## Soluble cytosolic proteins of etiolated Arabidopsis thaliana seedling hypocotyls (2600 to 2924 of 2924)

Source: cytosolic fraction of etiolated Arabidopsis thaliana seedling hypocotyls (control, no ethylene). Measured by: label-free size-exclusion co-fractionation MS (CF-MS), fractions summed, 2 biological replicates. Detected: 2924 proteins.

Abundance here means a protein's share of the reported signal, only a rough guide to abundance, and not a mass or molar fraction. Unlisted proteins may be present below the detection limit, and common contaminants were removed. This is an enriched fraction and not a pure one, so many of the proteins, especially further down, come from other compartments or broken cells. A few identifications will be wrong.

2600. Uncharacterized protein At1g76010 (At1g76010); 1.4 ppm
2601. At2g27680/F15K20.22 (At2g27680); 1.4 ppm
2602. Acetyl-coenzyme A carboxylase carboxyl transferase subunit beta, chloroplastic (accD); 1.4 ppm, usual location: plastid and chloroplast
2603. Calcium-dependent protein kinase 5 (CPK5/CPK26); 1.4 ppm, usual location: membrane
2604. Riboflavin biosynthesis protein PYRD, chloroplastic (PYRD); 1.4 ppm, usual location: plastid and chloroplast
2605. DJ-1 protein homolog F (DJ1F); 1.4 ppm
2606. Large ribosomal subunit protein eL19y (RPL19C); 1.4 ppm
2607. Ubiquitin activating enzyme (At5g50680); 1.4 ppm
2608. Probable thiol methyltransferase 2 (HOL3); 1.4 ppm
2609. Cytochrome b5 isoform A (CB5-A); 1.4 ppm, usual location: plastid and chloroplast
2610. Thioredoxin F1, chloroplastic (At3g02730); 1.4 ppm, usual location: plastid and chloroplast
2611. Bifunctional protein FolD 4, chloroplastic (FOLD4); 1.4 ppm, usual location: plastid and chloroplast
2612. Serine carboxypeptidase-like 34 (SCPL34); 1.4 ppm, usual location: secreted
2613. AT5g26280/T19G15_130 (At5g26280); 1.4 ppm
2614. 26S proteasome non-ATPase regulatory subunit 3 homolog B (RPN3B); 1.4 ppm
2615. Small ribosomal subunit protein uS2c (rps2); 1.4 ppm, usual location: plastid and chloroplast
2616. Glycerol-3-phosphate dehydrogenase [NAD(+)] At3g07690, cytosolic (At3g07690); 1.4 ppm, usual location: cytoplasm
2617. Tropinone reductase homolog At2g29340 (At2g29340); 1.4 ppm
2618. Glyoxylate/hydroxypyruvate reductase HPR3 (HPR3); 1.4 ppm
2619. Regulator of chromosome condensation (RCC1) family protein (At5g11580); 1.4 ppm
2620. Nicotinamide/nicotinic acid mononucleotide adenylyltransferase (NMNAT); 1.4 ppm, usual location: nucleus
2621. Probable pectate lyase 13 (PMR6); 1.3 ppm, usual location: cell membrane
2622. Single-stranded DNA-binding protein WHY3, chloroplastic (WHY3); 1.3 ppm, usual location: plastid and chloroplast
2623. Sulfhydryl oxidase 2 (QSOX2); 1.3 ppm, usual location: secreted
2624. WEB family protein At5g55860 (At5g55860); 1.3 ppm
2625. Tryptophan synthase alpha chain (TRPA1); 1.3 ppm, usual location: cytoplasm
2626. Probable serine/threonine protein phosphatase 2A regulatory subunit B''gamma (B''GAMMA/B''BETA); 1.3 ppm, usual location: cytoplasm and nucleus
2627. Probable polyamine oxidase 5 (PAO5); 1.3 ppm, usual location: cytoplasm
2628. Large ribosomal subunit protein uL22c (rpl22); 1.3 ppm, usual location: plastid and chloroplast
2629. Uncharacterized protein (At4g03150); 1.3 ppm
2630. Clathrin heavy chain 1 (CHC1); 1.3 ppm, usual location: cytoplasmic vesicle membrane and membrane
2631. Phytochrome A (PHYA); 1.3 ppm, usual location: cytoplasm and nucleus
2632. (thale cress) hypothetical protein (At1g69340); 1.3 ppm
2633. Early nodulin-like protein 1 (ENODL1); 1.3 ppm, usual location: cell membrane
2634. Protein ECERIFERUM 26 (CER26); 1.3 ppm, usual location: cytoplasm and cytosol
2635. Transducin/WD40 repeat-like superfamily protein (At4g18905); 1.3 ppm
2636. BEACH domain-containing protein C2 (BCHC2); 1.3 ppm
2637. F7H2.13 protein (At1g15790); 1.3 ppm
2638. Vacuolar-sorting receptor 1 (VSR1); 1.3 ppm, usual location: membrane and Golgi
2639. Pectin acetylesterase 9 (PAE9); 1.3 ppm, usual location: secreted and cell wall
2640. Glycoside hydrolase family 19 catalytic domain-containing protein (At1g02360); 1.3 ppm
2641. Uncharacterized protein (At1g55265); 1.3 ppm
2642. Protein C2-DOMAIN ABA-RELATED 7 (CAR7); 1.3 ppm, usual location: cell membrane and nucleus
2643. Sucrose synthase 2 (SUS2); 1.3 ppm, usual location: cytoplasm and plastid membrane
2644. HD/PDEase domain-containing protein (At1g17330); 1.2 ppm
2645. Signal recognition particle 19 kDa protein (SRP19); 1.2 ppm, usual location: cytoplasm and nucleus
2646. Protein STRUBBELIG-RECEPTOR FAMILY 8 (SRF8); 1.2 ppm, usual location: membrane
2647. Protein SRC2 homolog (SRC2); 1.2 ppm, usual location: endoplasmic reticulum and protein storage vacuole membrane
2648. Bifunctional dihydrofolate reductase-thymidylate synthase 1 (THY-1); 1.2 ppm
2649. Peptide methionine sulfoxide reductase B3 (MSRB3); 1.2 ppm, usual location: endoplasmic reticulum
2650. Allyl alcohol dehydrogenase-like protein (At3g59840); 1.2 ppm
2651. Uncharacterized protein At2g32170 (At2g32170); 1.2 ppm
2652. Carboxymethylenebutenolidase homolog (At1g35420); 1.2 ppm
2653. Abscisic acid receptor PYL2 (PYL2); 1.2 ppm, usual location: cytoplasm and nucleus
2654. UDP-glycosyltransferase 72D1 (UGT72D1); 1.2 ppm
2655. At3g13800 (At3g13800); 1.2 ppm
2656. Cellulose synthase-like protein D3 (CSLD3); 1.2 ppm, usual location: Golgi
2657. Non-specific lipid transfer protein GPI-anchored 17 (LTPG17); 1.2 ppm, usual location: cell membrane
2658. F5O8.30 protein (At1g23750); 1.2 ppm
2659. Isoamylase 1, chloroplastic (ISA1); 1.2 ppm, usual location: plastid and chloroplast
2660. Leucine-rich repeat receptor-like protein kinase PEPR1 (PEPR1); 1.2 ppm, usual location: cell membrane
2661. Enoyl-[acyl-carrier-protein] reductase, mitochondrial (At3g45770); 1.2 ppm, usual location: mitochondrion
2662. Protein HLB1 (HLB1); 1.2 ppm, usual location: cytoplasm and endomembrane system
2663. Protein HIGH ARSENIC CONTENT 1, mitochondrial (HAC1); 1.2 ppm, usual location: mitochondrion
2664. Zinc finger BED domain-containing protein DAYSLEEPER (HAT); 1.2 ppm, usual location: nucleus
2665. ATP-dependent 6-phosphofructokinase 6 (PFK6); 1.2 ppm, usual location: cytoplasm
2666. Single-stranded DNA-binding protein, mitochondrial (At4g11060); 1.2 ppm, usual location: mitochondrion
2667. Putative transferase At4g12130, mitochondrial (At4g12130); 1.2 ppm, usual location: mitochondrion
2668. Rab escort protein 1 (REP); 1.2 ppm, usual location: cytoplasm
2669. Chitinase-like protein 1 (CTL1); 1.1 ppm, usual location: secreted
2670. Large ribosomal subunit protein uL13w (RPL13AD); 1.1 ppm
2671. Disease resistance family protein / LRR family protein (At2g34930); 1.1 ppm
2672. Imidazoleglycerol-phosphate dehydratase 1, chloroplastic (HISN5A/HISN5B); 1.1 ppm, usual location: plastid and chloroplast
2673. Eukaryotic translation initiation factor isoform 4E (EIF(ISO)4E); 1.1 ppm
2674. Small ribosomal subunit protein eS26x (RPS26C); 1.1 ppm
2675. At4g12580 (At4g12580); 1.1 ppm
2676. AT4G30996.1; 1.1 ppm
2677. Transportin-1 (TRN1); 1.1 ppm, usual location: cytoplasm and nucleus
2678. Peptide methionine sulfoxide reductase A1 (MSRA1); 1.1 ppm, usual location: cytoplasm and cytosol
2679. AT4g37660/F19F18_150 (At4g37660); 1.1 ppm
2680. AIG2-like protein D (AIG2LD); 1.1 ppm
2681. MD-2-related lipid-recognition domain-containing protein (At5g23840); 1.1 ppm
2682. Thioredoxin domain-containing protein 9 homolog (At2g18990); 1.1 ppm
2683. Jacalin-related lectin 5 (JAL5); 1.1 ppm
2684. Protein LIKE EARLY STARVATION, chloroplastic (LESV); 1.1 ppm, usual location: plastid and chloroplast
2685. Nucleosome assembly protein 1;1 (NAP1;1); 1.1 ppm, usual location: nucleus and cytoplasm
2686. (thale cress) hypothetical protein (At3g17300); 1.1 ppm
2687. At3g16760 (At3g16760); 1.1 ppm
2688. Cytochrome b561, DM13 and DOMON domain-containing protein At5g54830 (At5g54830); 1.1 ppm, usual location: membrane
2689. Probable small nuclear ribonucleoprotein F (At4g30220); 1.1 ppm, usual location: nucleus
2690. UDP-glycosyltransferase 76E2 (UGT76E2); 1.1 ppm
2691. Uncharacterized protein (At5g42765); 1.1 ppm
2692. AT1G42470.1; 1.1 ppm
2693. Threonine dehydratase biosynthetic, chloroplastic (OMR1); 1 ppm, usual location: plastid and chloroplast
2694. Jacalin-related lectin 44 (JAL44); 1 ppm
2695. RNA-binding (RRM/RBD/RNP motifs) family protein (At1g78260); 1 ppm
2696. Protein IQ-DOMAIN 28 (IQD28); 1 ppm, usual location: nucleus and cytoplasm
2697. DNA-directed RNA polymerase subunit (At3g25940); 1 ppm
2698. At5g10460 (At5g10460); 1 ppm
2699. At4g32870 (At4g32870); 1 ppm
2700. Delta(24)-sterol reductase (DIM); 1 ppm, usual location: microsome membrane
2701. Endochitinase At2g43620 (At2g43620); 1 ppm
2702. ABC transporter I family member 6, chloroplastic (ABCI6); 1 ppm, usual location: plastid and chloroplast
2703. Large ribosomal subunit protein mL101 (rPPR4) (At1g60770); 1 ppm, usual location: mitochondrion
2704. Protein AE7 (AE7); 1 ppm, usual location: nucleus and cytoplasm
2705. AT5G64670.1; 1 ppm
2706. Amine oxidase [copper-containing] zeta, peroxisomal (CuAOzeta); 1 ppm, usual location: peroxisome
2707. At1g01640 (At3g01790); 1 ppm
2708. GDSL esterase/lipase At4g28780 (At4g28780); 0.99 ppm, usual location: secreted
2709. Probable carboxylesterase 7 (CXE7); 0.99 ppm
2710. Protein MODIFIED TRANSPORT TO THE VACUOLE 1 (MTV1); 0.99 ppm, usual location: Golgi and cytoplasmic vesicle
2711. Small ribosomal subunit protein uS3y (RPS3B); 0.99 ppm
2712. Leucine-rich repeat extensin-like protein 3 (LRX3); 0.99 ppm, usual location: secreted and cell wall
2713. Chalcone--flavanone isomerase 1 (CHI1); 0.99 ppm
2714. Proline--tRNA ligase, cytoplasmic (At3g62120); 0.99 ppm, usual location: cytoplasm and cytosol
2715. Vesicle-associated membrane protein 721 (VAMP721/VAMP722); 0.98 ppm, usual location: cell membrane and early endosome membrane
2716. 22.0 kDa heat shock protein (HSP22.0); 0.96 ppm, usual location: endoplasmic reticulum
2717. F-box/LRR-repeat protein At1g67190 (At1g67190); 0.95 ppm
2718. Ras-related protein RABA5a (RABA5A/RABA5B); 0.95 ppm, usual location: cell membrane
2719. Bifunctional dethiobiotin synthetase/7,8-diamino-pelargonic acid aminotransferase, mitochondrial (BIO3-BIO1); 0.94 ppm, usual location: mitochondrion
2720. Cytochrome B5-like protein (CB5LP); 0.93 ppm, usual location: membrane
2721. 26S proteasome non-ATPase regulatory subunit 1 homolog B (RPN2B); 0.92 ppm
2722. Ubiquitin-conjugating enzyme E2 28 (UBC28/UBC10/UBC9/…); 0.92 ppm
2723. Pullulanase 1, chloroplastic (PU1); 0.91 ppm, usual location: plastid and chloroplast
2724. Xyloglucan endotransglucosylase/hydrolase protein 4 (XTH4); 0.91 ppm, usual location: secreted and cell wall
2725. Thylakoid lumenal 17.9 kDa protein, chloroplastic (At4g24930); 0.9 ppm, usual location: plastid and chloroplast
2726. NADH dehydrogenase [ubiquinone] 1 alpha subcomplex assembly factor 3 (At2g44525); 0.9 ppm
2727. Mitogen-activated protein kinase 4 (MPK4/MPK11); 0.9 ppm, usual location: cytoplasm and nucleus
2728. Large ribosomal subunit protein eL27y (RPL27B/RPL27A); 0.89 ppm
2729. AT3G27160.1; 0.89 ppm
2730. Pectinesterase 1 (PME1); 0.88 ppm, usual location: secreted and cell wall
2731. Ras-related protein RABA5d (RABA5D); 0.88 ppm, usual location: cell membrane
2732. Large ribosomal subunit protein cL37 (PSRP5); 0.88 ppm, usual location: plastid and chloroplast
2733. Protein REGULATOR OF FATTY ACID COMPOSITION 3, chloroplastic (RFC3); 0.87 ppm, usual location: plastid and chloroplast
2734. 3-oxoacyl-[acyl-carrier-protein] reductase, chloroplastic (At1g24360); 0.86 ppm, usual location: plastid and chloroplast
2735. Probable inactive receptor kinase At2g26730 (At2g26730); 0.86 ppm, usual location: membrane
2736. Indole glucosinolate O-methyltransferase 2 (IGMT2/IGMT3); 0.85 ppm
2737. Ubiquitin C-terminal hydrolase 12 (UBP12); 0.85 ppm
2738. At2g03780 (At2g03780); 0.84 ppm
2739. Methionine aminopeptidase 1D, chloroplastic/mitochondrial (MAP1D); 0.84 ppm, usual location: plastid and chloroplast
2740. Large ribosomal subunit protein eL36x (RPL36C); 0.84 ppm
2741. Probable alpha,alpha-trehalose-phosphate synthase [UDP-forming] 7 (TPS7); 0.83 ppm
2742. Tetratricopeptide repeat (TPR)-like superfamily protein (At5g02590); 0.83 ppm
2743. Cell division control protein 48 homolog D (CDC48D); 0.82 ppm, usual location: nucleus and cytoplasm
2744. COBRA-like protein 7 (COBL7); 0.82 ppm, usual location: cell membrane
2745. Dynein light chain (At4g15930); 0.82 ppm
2746. Zinc finger A20 and AN1 domain-containing stress-associated protein 1 (SAP1); 0.82 ppm
2747. Glutathione S-transferase U1 (GSTU1); 0.81 ppm, usual location: cytoplasm and cytosol
2748. AT5G43100.1; 0.81 ppm
2749. Proline-rich protein 2 (PRP2); 0.81 ppm, usual location: secreted and cell wall
2750. Mitochondrial import receptor subunit TOM9-2 (TOM9-2); 0.81 ppm, usual location: mitochondrion
2751. Flavonol 3-O-glucosyltransferase (UGT78D2); 0.81 ppm
2752. Pectin lyase-like superfamily protein (At3g61490); 0.79 ppm
2753. Large ribosomal subunit protein uL23cz/uL23cy (rpl23-A); 0.79 ppm, usual location: plastid and chloroplast
2754. Large ribosomal subunit protein eL14z (RPL14A); 0.79 ppm
2755. Zinc ion binding protein (At2g44580); 0.79 ppm
2756. Monocopper oxidase-like protein SKS1 (SKS1); 0.77 ppm, usual location: cell membrane
2757. 16 kDa phloem protein 1 (PP16-1); 0.77 ppm
2758. Phospholipase A2-alpha (PLA2-ALPHA); 0.76 ppm, usual location: secreted and Golgi
2759. Expressed protein (At1g58270); 0.76 ppm
2760. Tropomyosin (At5g64180); 0.76 ppm
2761. UDP-glycosyltransferase 76C1 (UGT76C1); 0.76 ppm
2762. FT-interacting protein 4 (FTIP4); 0.75 ppm, usual location: endoplasmic reticulum and cytoplasm
2763. Probable fructokinase-7 (At5g51830); 0.75 ppm
2764. Ras-related protein RABG2 (RABG2); 0.75 ppm, usual location: cell membrane
2765. DNA-directed RNA polymerases II, IV and V subunit 11 (NRPB11); 0.75 ppm, usual location: nucleus
2766. Prohibitin-3, mitochondrial (PHB3/PHB4); 0.74 ppm, usual location: cell membrane and mitochondrion
2767. Stress-induced protein KIN1 (KIN1); 0.74 ppm
2768. Polyadenylate-binding protein RBP47A (RBP47A); 0.74 ppm, usual location: nucleus and cytoplasmic granule
2769. At1g75800/T4O12_2 (At1g75800); 0.74 ppm
2770. glucan endo-1,3-beta-D-glucosidase (At5g15870); 0.74 ppm
2771. Uncharacterized protein At1g03900 (At1g03900); 0.74 ppm
2772. Chlorophyll a-b binding protein CP29.1, chloroplastic (LHCB4.1); 0.73 ppm, usual location: plastid and chloroplast
2773. AT3G48720.1; 0.73 ppm
2774. Golgin candidate 6 (GC6); 0.73 ppm, usual location: Golgi
2775. Flowering-promoting factor 1-like protein 1 (FLP1); 0.72 ppm
2776. G-type lectin S-receptor-like serine/threonine-protein kinase B120 (B120); 0.71 ppm, usual location: cell membrane
2777. (thale cress) hypothetical protein (At5g24165); 0.71 ppm
2778. Small ribosomal subunit protein mL103 (rPPR7) (At4g36680); 0.71 ppm, usual location: mitochondrion
2779. Uncharacterized protein At2g34160 (At2g34160); 0.7 ppm
2780. Serine acetyltransferase 3, mitochondrial (SAT3); 0.7 ppm, usual location: mitochondrion
2781. Multiple organellar RNA editing factor 8, chloroplastic/mitochondrial (MORF8); 0.7 ppm, usual location: mitochondrion and plastid
2782. Probable pterin-4-alpha-carbinolamine dehydratase, chloroplastic (ATP1); 0.7 ppm, usual location: plastid and chloroplast
2783. AT1G14130.1; 0.69 ppm
2784. Defensin-like protein 207 (At5g33355/At3g59930); 0.68 ppm, usual location: secreted
2785. Alpha-xylosidase 1 (XYL1); 0.68 ppm, usual location: secreted and cell wall
2786. At4g34150 (At4g34150); 0.68 ppm
2787. Probable carboxylesterase 2 (CXE2); 0.68 ppm
2788. AT4G22720.2; 0.68 ppm
2789. F-box/kelch-repeat protein At1g51550 (At1g51550); 0.68 ppm
2790. Eukaryotic translation initiation factor 3 subunit F (TIF3F1); 0.68 ppm, usual location: cytoplasm
2791. non-specific serine/threonine protein kinase (At1g10380); 0.68 ppm
2792. Kunitz trypsin inhibitor 1 (KTI1); 0.67 ppm
2793. Nuclear pore complex protein NUP43 (NUP43); 0.67 ppm, usual location: nucleus and nuclear pore complex
2794. At5g64430 (At5g64430); 0.67 ppm
2795. Short-chain dehydrogenase/reductase SDRA (SDRA); 0.67 ppm, usual location: peroxisome
2796. Small ribosomal subunit protein mL104 (rPPR9) (PNM1); 0.67 ppm, usual location: mitochondrion and nucleus
2797. Large ribosomal subunit protein uL2mz, N-terminal part (RPL2-N); 0.67 ppm, usual location: mitochondrion
2798. Large ribosomal subunit protein uL14mz (HLP); 0.66 ppm, usual location: mitochondrion
2799. Serine/threonine-protein phosphatase 2A 65 kDa regulatory subunit A gamma isoform (PP2AA3); 0.66 ppm, usual location: cytoplasm and cytosol
2800. AT5G66860.1; 0.66 ppm
2801. Protein EARLY RESPONSIVE TO DEHYDRATION 15 (ERD15); 0.66 ppm, usual location: cytoplasm
2802. Golgi SNAP receptor complex member 1-2 (GOS12); 0.66 ppm, usual location: Golgi and endoplasmic reticulum
2803. Defensin-like protein 47 (At3g16895); 0.65 ppm, usual location: secreted
2804. AT3G07170 protein (At3g07170); 0.65 ppm
2805. (thale cress) hypothetical protein (At1g64490); 0.64 ppm
2806. BAG family molecular chaperone regulator 4 (BAG4); 0.64 ppm
2807. Protein mago nashi homolog (MAGO); 0.64 ppm, usual location: nucleus and nucleolus
2808. Calmodulin-like protein 9 (CML9); 0.63 ppm
2809. Monothiol glutaredoxin-S14, chloroplastic (GRXS14); 0.63 ppm, usual location: plastid and chloroplast
2810. Delta-1-pyrroline-5-carboxylate synthase A (P5CSA/P5CSB); 0.62 ppm
2811. NADH dehydrogenase [ubiquinone] 1 alpha subcomplex subunit 8-B (At5g18800/At3g06310); 0.62 ppm, usual location: mitochondrion
2812. Probable aldo-keto reductase 3 (At1g60690); 0.6 ppm
2813. Probable beta-D-xylosidase 2 (BXL2); 0.6 ppm, usual location: secreted and extracellular space
2814. Ubiquitin-like superfamily protein (At1g68185); 0.6 ppm
2815. At1g21080/T22I11_9 (At1g21080); 0.59 ppm
2816. Protein disulfide-isomerase 2-3 (PDIL2-3); 0.59 ppm, usual location: endoplasmic reticulum
2817. Histone H4 (At1g07660); 0.58 ppm, usual location: nucleus and chromosome
2818. DNA-directed RNA polymerase subunit alpha (rpoA); 0.58 ppm, usual location: plastid and chloroplast
2819. Large ribosomal subunit protein eL20x (RPL18AC); 0.58 ppm
2820. Receptor homology region, transmembrane domain- and RING domain-containing protein 2 (RMR2); 0.58 ppm, usual location: protein storage vacuole membrane and Golgi
2821. RAN GTPase-activating protein 2 (RANGAP2); 0.58 ppm, usual location: cytoplasm and nucleus
2822. Probable small nuclear ribonucleoprotein G (At2g23930); 0.57 ppm, usual location: nucleus
2823. Thioredoxin-like 4, chloroplastic (At1g07700); 0.56 ppm, usual location: plastid and chloroplast
2824. Serine/threonine-protein phosphatase PP1 isozyme 9 (TOPP9); 0.56 ppm, usual location: nucleus and cytoplasm
2825. Co-chaperone protein p23-2 (P23-2); 0.55 ppm, usual location: cytoplasm and nucleus
2826. Probable fructokinase-4 (At3g59480); 0.55 ppm
2827. Nuclear pore complex protein NUP62 (NUP62); 0.54 ppm, usual location: nucleus and nuclear pore complex
2828. Uncharacterized protein At3g47070 (At3g47070); 0.54 ppm
2829. 26S proteasome non-ATPase regulatory subunit 2 homolog B (RPN1B); 0.54 ppm
2830. Cytochrome b-c1 complex subunit 9, mitochondrial (QCR9); 0.54 ppm, usual location: mitochondrion
2831. Brassinosteroid-related acyltransferase 1 (BAT1); 0.54 ppm, usual location: endoplasmic reticulum and nucleus
2832. Cytoplasmic 60S subunit biogenesis factor REI1 homolog 1 (REIL1); 0.53 ppm, usual location: cytoplasm
2833. Protein TOPLESS (TPL); 0.5 ppm, usual location: nucleus
2834. Dipeptide epimerase (At3g18270); 0.5 ppm
2835. Dihydrolipoyllysine-residue acetyltransferase component 5 of pyruvate dehydrogenase complex, chloroplastic (EMB3003); 0.5 ppm, usual location: plastid and chloroplast
2836. Pumilio homolog 5 (APUM5); 0.48 ppm, usual location: cytoplasm
2837. Pre-mRNA-processing factor 39-1 (PRP39-1); 0.48 ppm, usual location: nucleus
2838. COP9 signalosome complex subunit 4 (CSN4); 0.48 ppm, usual location: cytoplasm and nucleus
2839. GCN5-related N-acetyltransferase 9 (GNAT9); 0.47 ppm, usual location: cytoplasm and nucleus
2840. tRNA-dihydrouridine(16/17) synthase [NAD(P)(+)] (At5g67220); 0.47 ppm
2841. Uncharacterized GPI-anchored protein At5g19240 (At5g19240); 0.46 ppm, usual location: cell membrane
2842. Small ribosomal subunit protein uS5w (RPS2D); 0.46 ppm
2843. Maf-like protein (At5g66550); 0.46 ppm
2844. K(+) efflux antiporter 2, chloroplastic (KEA2); 0.45 ppm, usual location: plastid and chloroplast
2845. peptidylprolyl isomerase (At2g30695); 0.45 ppm
2846. Nuclear-pore anchor (NUA); 0.43 ppm, usual location: nucleus and nuclear pore complex
2847. Large ribosomal subunit protein bL28c (RPL28); 0.43 ppm, usual location: plastid and chloroplast
2848. Tetratricopeptide SHNi-TPR domain-containing protein (At4g37210); 0.43 ppm
2849. CHCH domain-containing protein (At1g02160); 0.43 ppm
2850. Oleosin 5 (At3g01570); 0.41 ppm, usual location: lipid droplet and membrane
2851. UDP-glycosyltransferase 85A1 (UGT85A1); 0.41 ppm
2852. Uncharacterized protein At4g31340 (At4g31340); 0.41 ppm
2853. DUF7734 domain-containing protein (At2g01755); 0.41 ppm
2854. 4-diphosphocytidyl-2-C-methyl-D-erythritol kinase, chloroplastic (ISPE); 0.4 ppm, usual location: plastid and chloroplast
2855. glutamate decarboxylase (At3g17720); 0.4 ppm
2856. Leucine-rich repeat extensin-like protein 4 (LRX4); 0.4 ppm, usual location: secreted and cell wall
2857. Apyrase 2 (APY2); 0.4 ppm, usual location: Golgi and membrane
2858. AT1G70770.2; 0.4 ppm
2859. (thale cress) hypothetical protein (At5g53330); 0.39 ppm
2860. Probable proteasome inhibitor (At3g53970); 0.39 ppm
2861. UDP-glycosyltransferase 73B1 (UGT73B1); 0.39 ppm
2862. Probable calcium-binding protein CML18 (CML18); 0.38 ppm, usual location: vacuole
2863. Non-specific phospholipase C1 (NPC1); 0.38 ppm, usual location: secreted
2864. Calcium-binding protein KIC (KIC); 0.38 ppm
2865. Mitochondrial fission 1 protein A (FIS1A); 0.37 ppm, usual location: mitochondrion and peroxisome
2866. Formin-like protein (DUF1421) (At4g28300); 0.37 ppm
2867. Large ribosomal subunit protein eL33z (RPL35AB/RPL35AA); 0.37 ppm
2868. bZIP transcription factor 30 (BZIP30); 0.37 ppm, usual location: nucleus
2869. Serine carboxypeptidase-like 10 (SCPL10); 0.37 ppm, usual location: secreted
2870. Peroxiredoxin-2C (PRXIIC/PRXIID); 0.35 ppm, usual location: cytoplasm
2871. Small ribosomal subunit protein uS4y (RPS9C); 0.35 ppm
2872. CLP protease regulatory subunit CLPX1, mitochondrial (CLPX1); 0.33 ppm, usual location: mitochondrion
2873. Large ribosomal subunit protein bL33c (rpl33); 0.32 ppm, usual location: plastid and chloroplast
2874. Uncharacterized protein At5g46420 (At5g46420); 0.32 ppm
2875. Mitogen-activated protein kinase 6 (MPK6/MPK13/MPK10); 0.31 ppm, usual location: cytoplasm and nucleus
2876. Large ribosomal subunit protein uL29m (At1g07830); 0.31 ppm
2877. (thale cress) hypothetical protein (At5g55530); 0.31 ppm
2878. CTP synthase (At1g30820); 0.31 ppm
2879. Iron-sulfur cluster assembly SufBD family protein ABCI8, chloroplastic (ABCI8/ABCI9); 0.31 ppm, usual location: plastid and chloroplast
2880. Protein ALTERED SEED GERMINATION 2 (ASG2); 0.31 ppm, usual location: nucleus and cytoplasm
2881. Peptidyl-prolyl cis-trans isomerase CYP28, chloroplastic (CYP28); 0.31 ppm, usual location: plastid and chloroplast
2882. AT2G17320 protein (At2g17320); 0.3 ppm
2883. Defensin-like protein 161 (LCR27); 0.29 ppm, usual location: secreted
2884. Large ribosomal subunit protein mL43 (At3g59650); 0.29 ppm
2885. Ribosomal protein L25/Gln-tRNA synthetase, anti-codon-binding domain-containing protein (At4g23620); 0.29 ppm
2886. Protein MEI2-like 1 (ML1); 0.29 ppm
2887. Protein disulfide-isomerase like 2-2 (PDIL2-2); 0.29 ppm, usual location: endoplasmic reticulum
2888. Putative PHD-type zinc finger protein (At2g36720); 0.28 ppm
2889. Large ribosomal subunit protein bL9c (At5g53070); 0.28 ppm
2890. Fatty-acid-binding protein 1 (FAP1); 0.27 ppm, usual location: plastid and chloroplast
2891. Ferritin-2, chloroplastic (FER2); 0.26 ppm, usual location: plastid and chloroplast
2892. 3-methyl-2-oxobutanoate hydroxymethyltransferase 1, mitochondrial (KPHMT1); 0.25 ppm, usual location: mitochondrion
2893. AT5G02710.1; 0.25 ppm
2894. Cullin-1 (CUL1); 0.25 ppm, usual location: nucleus and cytoplasm
2895. Glucan endo-1,3-beta-glucosidase 13 (At5g56590); 0.25 ppm, usual location: secreted and cell wall
2896. COP1-interactive protein 1 (CIP1); 0.25 ppm, usual location: cell membrane and cytoplasm
2897. Vesicle-associated membrane protein 713 (VAMP713); 0.24 ppm, usual location: vacuole and prevacuolar compartment membrane
2898. Isoamylase 2, chloroplastic (ISA2); 0.23 ppm, usual location: plastid and chloroplast
2899. Glutamine--fructose-6-phosphate aminotransferase [isomerizing] 1 (GFAT1); 0.23 ppm
2900. OVARIAN TUMOR DOMAIN-containing deubiquitinating enzyme 4 (OTU4); 0.22 ppm, usual location: cytoplasm
2901. RNA-binding (RRM/RBD/RNP motifs) family protein (At1g01080); 0.21 ppm
2902. Large ribosomal subunit protein uL1x (RPL10AC); 0.2 ppm
2903. Cytochrome c oxidase copper chaperone 2 (COX17-2); 0.2 ppm, usual location: mitochondrion
2904. Uncharacterized acetyltransferase At3g50280 (At3g50280); 0.2 ppm
2905. Uncharacterized protein At2g42710 (At2g42710); 0.2 ppm
2906. Polyadenylate-binding protein-interacting protein 4 (CID4/CID3); 0.19 ppm
2907. Small ribosomal subunit protein eS26y (RPS26A); 0.19 ppm
2908. AT3g52570/F22O6_50 (At3g52570); 0.17 ppm
2909. ADP,ATP carrier protein 2, mitochondrial (AAC2); 0.17 ppm, usual location: mitochondrion
2910. DNA-directed RNA polymerases II, IV and V subunit 9B (NRPB9B); 0.17 ppm, usual location: nucleus and nucleolus
2911. NAD(P)H-quinone oxidoreductase subunit H, chloroplastic (ndhH); 0.16 ppm, usual location: plastid and chloroplast
2912. Pathogenesis-related thaumatin superfamily protein (At1g20030); 0.16 ppm
2913. Acetolactate synthase small subunit 1, chloroplastic (AHASS1); 0.15 ppm, usual location: plastid and chloroplast
2914. Uncharacterized protein (At5g40080); 0.15 ppm
2915. Pentatricopeptide repeat-containing protein At1g80270, mitochondrial (At1g80270); 0.14 ppm, usual location: mitochondrion
2916. Eukaryotic translation initiation factor 3 subunit C (TIF3C1); 0.14 ppm, usual location: cytoplasm
2917. RNA polymerase II subunit A C-terminal domain phosphatase SSU72 (At1g73820); 0.13 ppm
2918. Translocase of chloroplast 132, chloroplastic (TOC132/TOC120); 0.13 ppm, usual location: plastid and chloroplast
2919. ATPase GET3A (GET3A); 0.13 ppm, usual location: cytoplasm and cytosol
2920. Proton pump-interactor 1 (PPI1); 0.11 ppm, usual location: cell membrane and endoplasmic reticulum
2921. 3-ketoacyl-CoA synthase 10 (FDH); 0.11 ppm, usual location: endoplasmic reticulum
2922. Eukaryotic translation initiation factor 3 subunit H (TIF3H1); 0.098 ppm, usual location: cytoplasm
2923. 3-methyl-2-oxobutanoate hydroxymethyltransferase 2, mitochondrial (KPHMT2); 0.055 ppm, usual location: mitochondrion
2924. Varicose-related protein (VCR); 0.053 ppm, usual location: cytoplasm and p-body